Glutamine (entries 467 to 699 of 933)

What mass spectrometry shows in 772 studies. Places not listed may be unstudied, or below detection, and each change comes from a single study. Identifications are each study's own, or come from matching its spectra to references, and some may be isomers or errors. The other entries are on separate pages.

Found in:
* MEL cells (Mus musculus); 1 study
* erythroid progenitor cells (Mus musculus); 1 study
* brainstem (Mus musculus); 1 study
* embryonic liver (Mus musculus); 1 study
* embryonic cerebrospinal fluid (Mus musculus); 1 study
* colon mucosa (Mus musculus); 1 study
* extraocular muscle (Mus musculus); 1 study
* CAR-T cells (Mus musculus); 1 study
* CD8 CAR-T cells (Mus musculus); 1 study
* bladder (Mus musculus); 1 study
* pancreas (Mus musculus); 1 study
* thymus (Mus musculus); 1 study
* tongue (Mus musculus); 1 study
* proximal small intestine contents (Mus musculus); 1 study
* mid small intestine contents (Mus musculus); 1 study
* distal small intestine contents (Mus musculus); 1 study
* white adipose tissue (Mus musculus); 1 study
* amygdala (Mus musculus); 1 study
* feces (Mus musculus with Limosilactobacillus reuteri); 1 study
* bronchoalveolar lavage fluid (Mus musculus); 1 study
* bone marrow-derived macrophages (Mus musculus with Escherichia coli); 1 study
* Pfa1 cells (Mus musculus); 1 study
* extensor digitorum longus muscle (Mus musculus); 1 study
* lung tumor-derived cell lines (Mus musculus); 1 study
* MPNST cell lines (Mus musculus); 1 study
* 3T3-L1 cells (Mus musculus); 1 study
* HY15549 cells (Mus musculus); 1 study
* astrocytes (Mus musculus); 1 study
* portal vein plasma (Mus musculus); 1 study
* small cell lung cancer cells (Mus musculus); 1 study
* T cells (Mus musculus); 1 study
* small intestine lumen (Mus sp.); 1 study
* edible part (Musa acuminata); 1 study
* cultured cells (Navicula pelliculosa); 1 study
* cultured cells (Navicula perminuta); 1 study
* leaf (Nelumbo nucifera); 1 study
* leaf (Nicotiana benthamiana); 1 study
* leaf (Nicotiana tabacum with Cucumber mosaic virus); 1 study
* cultured cells (Nitzschia lecointei); 1 study
* edible part (Ocimum basilicum); 1 study
* blood serum (Oncorhynchus mykiss); 1 study
* skeletal muscle (Oryctolagus cuniculus); 1 study
* leaf (Oryza sativa); 1 study
* caryopsis (Oryza sativa); 1 study
* grain (Oryza sativa); 1 study
* whole plant (Oryza sativa); 1 study
* rumen fluid (Ovis aries); 1 study
* plant tissue (Passiflora edulis); 1 study
* coral (Pavona decussata); 1 study
* plant tissue (Perilla frutescens); 1 study
* plant tissue (Persicaria chinensis); 1 study
* fruit (Phoenix dactylifera); 1 study
* plant tissue (Phyllostachys edulis); 1 study
* whole plant tissues (Physcomitrium patens); 1 study
* plant tissue (Pinellia ternata); 1 study
* leaf (Piper methysticum); 1 study
* stem (Piper methysticum); 1 study
* red blood cells (Plasmodium falciparum with Homo sapiens); 1 study
* cultured cells (Plasmodium falciparum); 1 study
* infected red blood cells (Plasmodium falciparum); 1 study
* plant tissue (Platycodon grandiflorus); 1 study
* plant tissue (Pleuropterus multiflorus); 1 study
* leaf (Populus tremula x Populus tremuloides); 1 study
* cultured cells (Porphyromonas gingivalis); 1 study
* plant tissue (Portulaca oleracea); 1 study
* cultured cells (Prochlorococcus marinus); 1 study
* cultured cells (Prochlorococcus marinus with Prochlorococcus phage P-SSP7); 1 study
* several tissues (Punica granatum); 1 study
* plant tissue (Quercus aliena); 1 study
* duodenum (Rattus norvegicus); 1 study
* ileum (Rattus norvegicus); 1 study
* placenta (Rattus norvegicus); 1 study
* kidney cortex (Rattus norvegicus); 1 study
* kidney outer medulla (Rattus norvegicus); 1 study
* urine (Rattus norvegicus); 1 study
* amniotic fluid (Rattus norvegicus); 1 study
* retina (Rattus norvegicus); 1 study
* renal medulla (Rattus norvegicus); 1 study
* esophageal epithelium (Rattus norvegicus); 1 study
* gastrocnemius muscle (Rattus norvegicus); 1 study
* kidney (Rattus norvegicus); 1 study
* brown adipose tissue (Rattus norvegicus); 1 study
* white adipose tissue (Rattus norvegicus); 1 study
* cortex (Rattus norvegicus); 1 study
* skeletal muscle (vastus lateralis) (Rattus norvegicus); 1 study
* adrenal gland (Rattus norvegicus); 1 study
* colon (Rattus norvegicus); 1 study
* spleen (Rattus norvegicus); 1 study
* ovary (Rattus norvegicus); 1 study
* small intestine (Rattus norvegicus); 1 study
* vena cava (Rattus norvegicus); 1 study
* cerebrospinal fluid (Rattus norvegicus); 1 study
* cerebral cortex (Rattus norvegicus); 1 study
* mesenchymal stem cells (Rattus norvegicus); 1 study
* plant tissue (Rostellularia procumbens); 1 study
* mixed tissues (Sagittaria trifolia); 1 study
* plant tissue (Schisandra chinensis); 1 study
* cultured cells (Schizosaccharomyces pombe); 1 study
* plant tissue (Scutellaria barbata); 1 study
* plant tissue (Sedum alfredii); 1 study
* cultured cells (Sinorhizobium meliloti); 1 study
* ovary (Solanum lycopersicum); 1 study
* fruit core (Solanum lycopersicum); 1 study
* fruit endocarp (Solanum lycopersicum); 1 study
* fruit locular tissue (Solanum lycopersicum); 1 study
* fruit mesocarp (Solanum lycopersicum); 1 study
* fruit placenta (Solanum lycopersicum); 1 study
* seed (Solanum lycopersicum); 1 study
* seedling (Solanum lycopersicum); 1 study
* fruit skin (Solanum lycopersicum); 1 study
* tomato (Solanum lycopersicum); 1 study
* edible part (Solanum lycopersicum); 1 study
* fruit (Solanum lycopersicum); 1 study
* french fries (Solanum tuberosum); 1 study
* tuber skin (Solanum tuberosum with Colletotrichum coccodes); 1 study
* edible part (Solanum tuberosum); 1 study
* several tissues (Solidago canadensis); 1 study
* blood plasma (Sorex araneus); 1 study
* edible part (Spinacia oleracea); 1 study
* midgut contents (Spodoptera frugiperda); 1 study
* plant tissue (Stachyurus yunnanensis); 1 study
* plant tissue (Stemona japonica); 1 study
* cultured cells (Streptococcus oralis); 1 study
* feces (Sus scrofa); 1 study
* feces (Sus scrofa with Escherichia coli); 1 study
* liver (Sus scrofa); 1 study
* kidney perfusate (Sus scrofa); 1 study
* urine (Sus scrofa); 1 study
* cultured cells (Symbiodinium microadriaticum); 1 study
* mixed tissues (Syzygium hancei); 1 study
* blood plasma (Tamiasciurus hudsonicus); 1 study
* root (Thesium chinense); 1 study
* haustorium (Thesium chinense); 1 study
* cultured cells (Toxoplasma gondii); 1 study
* tachyzoites (Toxoplasma gondii); 1 study
* flag leaf (Triticum aestivum); 1 study
* cultured cells (Trypanosoma brucei brucei); 1 study
* plant tissue (Vernicia fordii); 1 study
* cultured cells (Vibrio cholerae); 1 study
* V1 blastomere of 8-cell embryo (Xenopus laevis); 1 study
* tadpole (Xenopus tropicalis); 1 study
* tail (Xenopus tropicalis); 1 study
* whole tadpole (Xenopus tropicalis); 1 study
* endosperm (Zea mays); 1 study
* kernel (Zea mays); 1 study
* leaf (Zea mays with Cochliobolus heterostrophus); 1 study
* shoot (Zea mays); 1 study
* gut (microbial community with Mus musculus); 1 study
* small intestine contents (microbial community with Mus musculus); 1 study
* cecal contents (microbial community with Mus musculus); 1 study
* wood surface biofilm (microbial community); 1 study
* feces (microbial community); 1 study
* feces (microbial community with Hyaena hyaena); 1 study
* dental plaque (microbial community with Homo sapiens); 1 study
* cecal microbiota (microbial community); 1 study
* open ocean surface seawater (microbial community); 1 study
* feces (microbial community with Canis lupus familiaris); 1 study
* lake water (microbial community); 1 study
* open ocean seawater (microbial community); 1 study
* coastal seawater (microbial community); 1 study
* cultured cells (microbial community); 1 study
* surface seawater (microbial community); 1 study
* lake water column (microbial community); 1 study
* oceanic water column (microbial community); 1 study

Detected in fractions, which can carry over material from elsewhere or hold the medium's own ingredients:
* culture medium (Mus musculus); 3 studies
* cultured cells, culture medium (Escherichia coli); 2 studies
* culture medium (Homo sapiens); 2 studies
* HL-1 cells, culture medium (Mus musculus); 2 studies
* cultured cells, culture medium (Acinetobacter johnsonii); 1 study
* cultured cells, culture medium (Acinetobacter radioresistens); 1 study
* cultured cells, culture medium (Acutalibacter muris); 1 study
* cultured cells, culture medium (Akkermansia muciniphila); 1 study
* egg, polar extract (Apis mellifera); 1 study
* root exudate (Avena barbata); 1 study
* cultured cells, culture medium (Bacteroides caecimuris); 1 study
* cultured cells, culture medium (Bifidobacterium animalis); 1 study
* cultured cells, culture medium (Blautia coccoides); 1 study
* cultured cells, culture medium (Clostridium innocuum); 1 study
* cultured cells, culture medium (Cobetia sp.); 1 study
* cultured cells, culture medium (Eggerthella lenta); 1 study
* cultured cells, culture medium (Enterocloster clostridioformis); 1 study
* cultured cells, culture medium (Enterococcus faecalis); 1 study
* cultured cells, ethyl acetate extract of culture broth (Escherichia coli); 1 study
* cultured cells, culture medium (Flavonifractor plautii); 1 study
* BeWo cells, culture medium (Homo sapiens); 1 study
* breast milk, fat fraction (Homo sapiens); 1 study
* breast milk, skim fraction (Homo sapiens); 1 study
* endometrial mesenchymal stem cells, culture medium (Homo sapiens); 1 study
* HT-29 cells, culture medium (Homo sapiens); 1 study
* Caco-2 cells, culture medium (Homo sapiens); 1 study
* cardiac fibroblasts, culture medium (Homo sapiens); 1 study
* BT-474 cells, culture medium (Homo sapiens); 1 study
* CAR-T cells, culture medium (Homo sapiens); 1 study
* erythrocyte culture medium, culture medium (Homo sapiens); 1 study
* erythrocyte culture medium, culture medium (Homo sapiens with Babesia divergens); 1 study
* lymphoblastoid cell lines, culture medium (Homo sapiens); 1 study
* neural progenitor cells, culture medium (Homo sapiens); 1 study
* cultured cells, culture medium (Limosilactobacillus reuteri); 1 study
* cultured cells, culture medium (Muribaculum intestinale); 1 study
* C2C12 myotubes, culture medium (Mus musculus); 1 study
* cortical astrocytes, culture medium (Mus musculus); 1 study
* heart interstitial fluid, interstitial fluid (Mus musculus); 1 study
* kidney interstitial fluid, interstitial fluid (Mus musculus); 1 study
* liver interstitial fluid, interstitial fluid (Mus musculus); 1 study
* lung interstitial fluid, interstitial fluid (Mus musculus); 1 study
* mesenchymal stem cells, cytosol (Mus musculus); 1 study
* mesenchymal stem cells, mitochondria (Mus musculus); 1 study
* brain, tissue homogenate supernatant (Mus musculus with Staphylococcus aureus); 1 study
* galea, tissue homogenate supernatant (Mus musculus with Staphylococcus aureus); 1 study
* periprosthetic tissue, tissue homogenate supernatant (Mus musculus with Staphylococcus aureus); 1 study
* cultured cells, culture medium (Streptococcus mutans); 1 study
* HEC-1-A cells, culture medium (Streptococcus pyogenes with Homo sapiens); 1 study
* cultured cells, culture medium (Turicimonas muris); 1 study
* cultured cells, culture medium (Veillonella parvula); 1 study
* surface seawater, particulate matter (microbial community); 1 study
* reactor water, culture medium (microbial community); 1 study

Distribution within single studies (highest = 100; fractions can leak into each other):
* Mus musculus: heart 100, liver 57, lung 37, kidney 24
* Mus musculus: heart interstitial fluid interstitial fluid 100, liver interstitial fluid interstitial fluid 58, kidney interstitial fluid interstitial fluid 28, lung interstitial fluid interstitial fluid 26

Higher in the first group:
* mouse 3T3-L1 cells | day 7 of differentiation vs day 0, control siRNA | 1.9-fold (n=3)
* mouse 4T1 breast cancer cells | 4T1-SkM subline vs parental 4T1 | 1.9-fold (n=3)
* human A549 cells | Rickettsia parkeri infection (4 days) vs mock-infected | 1.6-fold (n=5)
* blood plasma of women with breast cancer vs blood plasma of women | stage 3 breast cancer vs healthy controls | 1.7-fold (n=47)
* plasma of fasted young adult male mice of the global GHR knockout line | GHR knockout vs wild type | 3.2-fold (n=6)
* serum of germ-free Swiss Webster mice mono-colonized with Clostridium sporogenes | fldC mutant vs wild-type Clostridium sporogenes colonization | 1.6-fold (n=5)
* serum of adult mice | acute 5% CCl4 (single dose) vs olive oil control | 1.7-fold (n=6)
* bone marrow-derived macrophages from mice | LPS + IFN-gamma (18 h) vs untreated, in wild-type cells | 3.1-fold (n=4)
* bone marrow-derived macrophages differentiated in culture from mice | heat-killed vs live E. coli (18 h), wild type | 1.5-fold (n=7)
* bone marrow-derived macrophages from Ripk3 knockout mice, differentiated in culture with M-CSF | LPS (100 ng/mL, 24 h) vs PBS, in Ripk3 knockout macrophages | 2.3-fold (n=3)
* culture medium from human bone marrow mesenchymal stromal cells | adipogenic vs control medium, both with normal glucose at 21 days | 2.4-fold (n=4)
* brains of honeybee workers | workers aged 3 days vs newly emerged workers | 1.8-fold (n=15)
* brains of honeybee workers | workers aged 5 days vs newly emerged workers | 1.8-fold (n=15)
* bronchoalveolar lavage fluid of adult male C57BL/6 mice | bleomycin (1 week) vs saline | 2-fold (n=6)
* human BT-474 breast cancer cells | 20 mM dimethylmalonate vs untreated | 1.8-fold (n=3)